PREP (Prolyl endopeptidase) in Felis catus

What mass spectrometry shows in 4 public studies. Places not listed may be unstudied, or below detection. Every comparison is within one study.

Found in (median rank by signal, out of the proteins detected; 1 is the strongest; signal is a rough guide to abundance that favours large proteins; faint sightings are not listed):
renal cortex — #590 of 2600 (1 study)
skeletal muscle — #660 of 2100 (1 study)
brain — #620 of 1300 (1 study)
renal medulla — #1100 of 2400 (1 study)
oocytes — #1600 of 3200 (1 study)